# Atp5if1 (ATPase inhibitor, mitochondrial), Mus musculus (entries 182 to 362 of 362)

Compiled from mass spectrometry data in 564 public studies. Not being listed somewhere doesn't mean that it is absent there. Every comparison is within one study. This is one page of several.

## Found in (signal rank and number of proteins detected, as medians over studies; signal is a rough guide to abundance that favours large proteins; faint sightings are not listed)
* brainstem; rank 1200 of 3300 (1 study)
* CD8+ T cells; rank 1700 of 6500 (12 studies, middle half 720 to 2800)
* brain endothelial cells; rank 1400 of 4300 (3 studies, 1200 to 1600)
* oocytes; rank 970 of 2000 (3 studies, 190 to 1300)
* spermatogonia; rank 1700 of 5900 (2 studies, 1100 to 2300)
* round spermatids; rank 1700 of 6100 (2 studies, 880 to 2600)
* alveolar macrophages; rank 1400 of 4000 (1 study)
* LSK hematopoietic stem and progenitor cells; rank 880 of 1500 (1 study)
* brown adipose tissue; rank 1800 of 6000 (3 studies, 1100 to 2400)
* pulmonary artery smooth muscle cells; rank 1100 of 2200 (1 study)
* NIH-3T3 cells; rank 1600 of 4900 (5 studies, 950 to 3800)
* submandibular gland; rank 1400 of 3900 (1 study)
* blood myeloid cells; rank 1800 of 6000 (1 study)
* liver sinusoidal endothelial cells; rank 1900 of 6500 (1 study)
* peritoneal mast cells; rank 1600 of 4700 (1 study)
* alveolar type 2 cells; rank 1500 of 3700 (1 study)
* glomerular endothelial cells; rank 1500 of 4000 (1 study)
* B cells; rank 1700 of 4700 (2 studies, 760 to 2600)
* muscle; rank 1500 of 3500 (1 study)
* gastrocnemius muscle; rank 1700 of 4700 (2 studies, 1000 to 2300)
* calvarial osteoblasts; rank 1700 of 4800 (1 study)
* olfactory bulb; rank 1800 of 5200 (2 studies, 610 to 3000)
* ventral tegmental area; rank 1400 of 3200 (1 study)
* tail tendon; rank 1200 of 2300 (1 study)
* bEnd.3 cells; rank 1800 of 5300 (2 studies, 1500 to 2200)
* Hepa 1-6 cells; rank 2200 of 7800 (1 study)
* hippocampal graft (Homo sapiens with Mus musculus); rank 2200 of 7600 (1 study)
* soleus muscle; rank 1700 of 4200 (5 studies, 410 to 2700)
* natural killer cells; rank 1800 of 4600 (1 study)
* pancreatic ductal adenocarcinoma xenograft (Homo sapiens with Mus musculus); rank 1400 of 2800 (1 study)
* liver; rank 1900 of 5200 (43 studies, middle half 1400 to 2700)
* large intestine; rank 2300 of 7300 (1 study)
* primary neurons; rank 1900 of 5000 (2 studies, 390 to 3500)
* skeletal muscle; rank 1800 of 4200 (6 studies, 400 to 5600)
* cortical GFP-negative cells; rank 1600 of 3200 (1 study)
* activated splenocytes; rank 2100 of 5000 (1 study)
* Pfa1 embryonic fibroblasts; rank 1300 of 1900 (1 study)
* right ventricle; rank 2100 of 4900 (3 studies, 320 to 2100)
* fetal liver HSPCs; rank 1900 of 3800 (1 study)
* spleen B cells; rank 2400 of 5900 (2 studies, 1900 to 2900)
* back skin; rank 1900 of 3600 (1 study)
* LLC cells; rank 2400 of 5500 (1 study)
* tibialis anterior muscle; rank 1800 of 3000 (1 study)
* hematopoietic stem cells; rank 2400 of 4900 (2 studies, 720 to 4000)
* neural stem cells; rank 2700 of 6500 (2 studies, 420 to 5000)
* neural retina; rank 2700 of 6200 (2 studies, 2400 to 3000)
* B16 cells; rank 2600 of 5600 (1 study)
* neuroblastoma tumor; rank 3100 of 8200 (2 studies, 1400 to 4900)
* pericytes; rank 2400 of 5000 (1 study)
* gastruloids; rank 2500 of 5000 (1 study)
* spinal cord macrophages; rank 3200 of 8400 (1 study)
* neocortex; rank 2500 of 5100 (1 study)
* intestinal crypts; rank 2200 of 4100 (1 study)
* head; rank 2700 of 5800 (1 study)
* KP-1 cells; rank 2200 of 3600 (1 study)
* MIN6 cells; rank 3300 of 8300 (1 study)
* immortalized macrophages; rank 2200 of 3400 (2 studies, 1000 to 3300)
* diaphragm; rank 2900 of 6100 (1 study)
* KPK cells; rank 2300 of 3700 (1 study)
* full-grown oocytes; rank 2300 of 3400 (1 study)
* C2C12 cells; rank 3100 of 6100 (2 studies, 1400 to 4800)
* lymph node T cells; rank 3300 of 7000 (1 study)
* lung fibroblasts; rank 3500 of 7100 (1 study)
* cytotoxic T cells; rank 3400 of 6700 (4 studies, 2900 to 4000)
* embryo head; rank 3700 of 7400 (1 study)
* adipose tissue; rank 3500 of 6500 (1 study)
* B16-F10 cells; rank 4900 of 7400 (1 study)

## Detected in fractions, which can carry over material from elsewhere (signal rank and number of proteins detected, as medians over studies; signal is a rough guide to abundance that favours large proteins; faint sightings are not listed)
* cortical neuron soma, soma; rank 66 of 5800 (1 study)
* inferior colliculus, synaptosome-enriched P2 fraction; rank 60 of 4700 (1 study)
* cortical neuron neurites, neurites; rank 100 of 4500 (1 study)
* RAW264.7 cells, extracellular vesicles; rank 46 of 930 (1 study)
* brain, mitochondrial-derived vesicles; rank 28 of 330 (1 study)
* striatum, synaptosomes; rank 180 of 4300 (2 studies, 130 to 220)
* bone marrow, membranes; rank 260 of 8500 (1 study)
* kidney, mitochondria; rank 130 of 1600 (1 study)
* brown adipocytes, mitochondria; rank 200 of 3200 (1 study)
* heart, membranes; rank 190 of 2700 (1 study)
* GT1-7 cells, light organelle pellet; rank 270 of 3500 (1 study)
* synaptosomes; rank 260 of 3000 (1 study)
* dental epithelium, nucleus; rank 220 of 2000 (1 study)
* brain, mitochondria; rank 280 of 2700 (2 studies, 130 to 420)
* heart, mitochondria; rank 200 of 1300 (5 studies, 180 to 260)
* GT1-7 cells, mitochondria; rank 390 of 3400 (1 study)
* brain, synaptosomes; rank 300 of 1800 (1 study)
* brain, nucleus; rank 600 of 3100 (1 study)
* brain and spinal cord, myelin; rank 730 of 4400 (1 study)
* brain, myelin; rank 450 of 1600 (1 study)
* cancer-associated fibroblasts, culture medium; rank 730 of 3400 (1 study)
* neocortex, 80S ribosomes; rank 610 of 2200 (1 study)
* cortical cultures, culture medium (Mus musculus with Human alphaherpesvirus 1); rank 670 of 2600 (1 study)
* cerebral cortex, synaptoneurosomes; rank 1000 of 5500 (2 studies, 300 to 1800)
* hippocampus, synaptosomes; rank 1200 of 6600 (2 studies, 230 to 2200)
* embryonic stem cells, nucleus; rank 1400 of 6700 (1 study)
* astrocytes, culture medium; rank 1000 of 3400 (1 study)
* heart left ventricle, soluble fraction; rank 1400 of 5500 (1 study)
* mesothelial cells, membranes; rank 1500 of 6000 (1 study)
* small intestinal epithelial cells, membranes; rank 1700 of 6400 (1 study)

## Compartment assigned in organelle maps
* mitochondrion; cortical neurons, E14TG2a cells

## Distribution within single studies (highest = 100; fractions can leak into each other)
* left ventricle 100, right ventricle 90, left atrium 42, right atrium 25
* lung 100, kidney 54, spleen 2
* kidney 100, brain 86, liver 16
* heart 100, kidney 44, spleen 23, bone marrow 22, down to gonadal adipose tissue 4
* dorsal spinal cord 100, dorsal root ganglion 48, sciatic nerve 27, paw skin 4

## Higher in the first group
* 50 uM H2O2 for 6 h vs untreated, in mouse 661W photoreceptor-derived cells: 1.4× (n=3)
* trametinib plus nintedanib (7 days) vs untreated, in secreted proteins in concentrated culture supernatant of mouse 9091 pancreatic cancer cells: 2.4× (n=3)
* voluntary wheel running vs sedentary, female mice at ZT4, in biceps femoris muscle of young mice: 1.7× (n=3)
* Compound 27 Elovl1 inhibitor (7 days) vs vehicle, in membrane fraction of bone marrow cells from INR leukemic mice co-cultured with bone marrow endothelial cells: 1.6× (n=3)
* Fa2h knockout vs wild type, at 13 months of age, in myelin purified from brains of mice: 1.6× (n=3)
* 4 weeks vs 1 week of age, in brain of C57BL/6J mice: 1.7× (n=9)
* insulin (10 nM, 6 h) vs untreated, in conditioned serum-free medium of differentiated C2C12 myotubes: 5.7× (n=5)
* CYLD-deficient vs wild-type, day 3 of reprogramming, in mouse embryonic fibroblasts and early iPSC colonies during reprogramming with Yamanaka factors: 2.4× (n=3)
* CYLD-deficient vs wild-type, day 4 of reprogramming, in mouse embryonic fibroblasts and early iPSC colonies during reprogramming with Yamanaka factors: 2.8× (n=3)
* cycloheximide (9 h) vs untreated (9 h), in cultured early preimplantation embryos of mice: 3.8× (n=2)
* medium from Atg7 knockout adipocytes vs medium from wild type adipocytes, both on high-fat diet, in medium conditioned for 24 h by gonadal white adipose tissue adipocytes from high-fat-diet-fed mice: 2.5× (n=4)
* Tfam knockout vs control, in Percoll-purified mitochondria from hearts of mice: 1.7× (n=2)
* Lrpprc knockout vs control, in Percoll-purified mitochondria from hearts of mice: 2.2× (n=3)
* Twnk knockout vs control, in Percoll-purified mitochondria from hearts of mice: 1.7× (n=3)
* differentiated enterocyte-like state (Wnt inhibition with IWP-2) vs crypt-like state (Wnt stimulation with CHIR99021), in mini-gut organoids grown from mouse Lgr5+ intestinal stem cells in Matrigel: 1.6× (n=3)
* differentiated (Wnt inhibition, IWP-2) vs crypt-like (Wnt stimulation, CHIR99021), in mini-gut organoids grown in Matrigel from mouse Lgr5+ intestinal stem cells: 1.6× (n=3)
* 30% caloric restriction vs ad libitum feeding, both with vehicle, in kidney of adult male C57Bl6 mice: 1.9× (n=5)
* 4 weeks vs 1 week of age, in kidney of C57BL/6J mice: 1.9× (n=10)
* CCl4 vs olive oil control, in liver of male C57BL/6 mice: 1.5× (n=3)
* IMT vs vehicle, both on a high-fat diet, in liver tissue of adult male C57BL/6N mice on a high-fat diet: 1.8× (n=3)
* IMT vs vehicle, both on a high-fat diet, in ultrapure mitochondria isolated from liver of adult male C57BL/6N mice on a high-fat diet: 2.1× (n=3)
* hepatocyte Tsc1 knockout vs wild type, in livers of adult female mice after 24 h fasting: 1.4× (n=4)
* hepatocyte Tsc1 knockout with RagA GTP vs wild type, in livers of adult female mice after 24 h fasting: 2.8× (n=4)
* advanced NASH (fibrotic) vs normal, in liver of mice: 2.2× (n=8)
* hepatocyte-specific Atg7 knockout vs control, in cytoplasmic fraction of livers from 3-month-old C57BL/6 mice: 4.6×
* fast food-mimicking diet vs low-fat diet, both at 22 °C for 24 weeks, in liver of adult male mice: 1.8× (n=6)
* high-fat diet vs normal chow diet, in liver of mice: 1.9× (n=8)
* E15.5 vs E14, in neocortex lysate of CD-1 mice: 2.1× (n=3)
* BB94 vs DMSO, in conditioned medium of cultured pancreatic cancer cells derived from KPCP mouse tumors: 1.5× (n=3)
* early diplotene vs late pachytene spermatocytes, in sorted male germ cells from mouse testis: 1.5× (n=3)

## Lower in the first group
* trametinib plus nintedanib (3 days) vs untreated, in secreted proteins in concentrated culture supernatant of mouse 9091 pancreatic cancer cells: 1.7× (n=3)
* activated vs naive, in primary B cells from mouse lymph nodes: quantified only in Naive (n=3)
* LPS and IL-4 (24 h) vs naive, in CD19+ B cells sorted from lymph nodes of adult C57BL/6 mice: 2× (n=3)
* anti-CD40 (40 h) vs naive, in B cells purified from lymph nodes of adult C57BL/6 mice: 4.5× (n=3)
* anti-CD40 + IL-4 (40 h) vs naive, in B cells purified from lymph nodes of adult C57BL/6 mice: 1.9× (n=3)
* anti-IgM (40 h) vs naive, in B cells purified from lymph nodes of adult C57BL/6 mice: 2.7× (n=3)
* anti-IgM + anti-CD40 (40 h) vs naive, in B cells purified from lymph nodes of adult C57BL/6 mice: 3.4× (n=3)
* anti-IgM + anti-CD40 + IL-4 (40 h) vs naive, in B cells purified from lymph nodes of adult C57BL/6 mice: 1.8× (n=3)
* GATA-2 -77 enhancer mutant vs wild type, in FACS-sorted blood progenitor cells from mice: 1.6× (n=3)
* wild-type C. rodentium-attached cells (6 dpi) vs uninfected, in EpCAM+ colonic epithelial cells sorted from distal colon of C57BL/6 mice: 1.4× (n=3)
* CRM12 C. rodentium-attached cells (6 dpi) vs uninfected, in EpCAM+ colonic epithelial cells sorted from distal colon of C57BL/6 mice: 1.3× (n=3)
* Usp30 knockout vs wild type, IL-2 maintained, in in vitro activated cytotoxic T lymphocytes from mouse, maintained in IL-2: 5.8× (n=4)
* Usp30 knockout vs wild type, both restimulated with anti-CD3 for 4.5 h, in in vitro activated cytotoxic T lymphocytes from mouse, maintained in IL-2: 4.3× (n=4)
* Usp30 knockout vs wild type, both restimulated with anti-CD3 for 4.5 h plus cycloheximide, in in vitro activated cytotoxic T lymphocytes from mouse, maintained in IL-2: 6.1× (n=4)
* day 3 vs day 0 of reprogramming, wild-type, in mouse embryonic fibroblasts and early iPSC colonies during reprogramming with Yamanaka factors: 1.9× (n=3)
* 72 h vs 0 h, in mouse embryonic stem cell-derived gastruloids: 1.7× (n=3)
* 96 h vs 0 h, in mouse embryonic stem cell-derived gastruloids: 1.9× (n=3)
* 120 h vs 0 h, in mouse embryonic stem cell-derived gastruloids: 1.8× (n=3)
* sleep fragmentation vs control, in hypothalamus of adult mice: 1.4× (n=3)
* unilateral ureteral obstruction vs sham operation, in kidney of adult mice: 3.2× (n=5)
* postnatal day 30 vs postnatal day 1, wild type, in whole lenses of postnatal day 30 C57BL/6J mice vs whole lenses of postnatal day 1 C57BL/6J mice: 2.4× (n=3)
* 4 weeks vs 1 week of age, in liver of C57BL/6J mice: 1.9× (n=10)
* 24 h activation with anti-CD3/CD28 vs resting, young mice, in naive CD4+ T cells purified from spleens of mice: 1.9× (n=3)
* 24 h 2D culture of primary hepatocytes vs whole liver, in primary hepatocytes isolated from liver of adult male C57BL/6NTac mice and 2D-cultured vs liver of adult male C57BL/6NTac mice: 4.5× (n=8)
* IFN-γ activation vs resting, in phagosomes isolated from RAW264.7 mouse macrophages: 2.7× (n=3)
* zileuton vs vehicle gel, both with imiquimod, in back skin of adult mice: 1.9× (n=6)
* 4 weeks vs 1 week of age, in spleen of C57BL/6J mice: 1.8× (n=10)
* R6/2 vs non-carrier, both with astrocyte-targeted ZFP, in striatum of mice: 1.6× (n=3)
* smooth muscle-specific LRP1 knockout vs wild type, in superior mesenteric artery of 14-week-old mice: 2.1× (n=4)
* Mov10l1 conditional knockout vs littermate control, in testes of adult mice: 1.6× (n=5)

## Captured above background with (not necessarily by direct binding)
* Twinkle-APEX2 vs empty vector, in APEX2 proximity-labelling streptavidin pull-downs from mouse C2C12 myoblasts: quantified only in Twinkle-APEX2 (n=3)
* Twinkle-K320E-APEX2 vs empty vector, in APEX2 proximity-labelling streptavidin pull-downs from mouse C2C12 myoblasts: quantified only in K320E-APEX2 (n=3)
* SSBP1 antibody vs PABPC1 antibody, in antibody-guided proximity-labeling pull-downs from mouse RAW264.7 macrophage cells: 3.9× (n=3)
* RNA:ISD hybrid vs single-stranded ISD DNA, in nucleic acid affinity pull-downs from lysates of mouse RAW 264.7 macrophages: 12× (n=4)

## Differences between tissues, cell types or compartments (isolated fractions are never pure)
* MDVs vs parental mitochondria, PINK1 wild-type, in Mus musculus brain: 21× higher (n=3)
* MDVs vs parental mitochondria, PINK1 knockout, in Mus musculus brain: 18× higher (n=3)
* distal vs proximal colon epithelium, in Mus musculus: 1.5× lower (n=4)
* dorsal spinal cord vs dorsal root ganglia, in Mus musculus: 2.1× higher (n=6)
* heart vs skeletal muscle mitochondria, fed, in Mus musculus mitochondria: 12× higher (n=5)
* hippocampus vs cerebral cortex, in Mus musculus: 1.5× higher (n=16)
* left atrium vs left ventricle, in heart tissue of mice: 2.3× lower (n=3)
* liver vs kidney, in Mus musculus: 2.5× lower (n=4)
* liver vs brain, in Mus musculus: 5.5× lower (n=2)
* outer nuclear layer vs photoreceptor segments, in control mice, in Mus musculus: 1.7× lower (n=6)
* right atrium vs right ventricle, in heart tissue of mice: 3.6× lower (n=3)
* epithelial cell-enriched fraction vs whole jejunum tissue, in Mus musculus: 2.4× higher (n=9)
* telencephalon vs cerebellum, in Mus musculus: 1.4× higher (n=4)

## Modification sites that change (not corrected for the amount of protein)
* K64 lactylation (O35143): severe AKI day 7 vs control, in kidney of mice: 1.7× lower (n=3)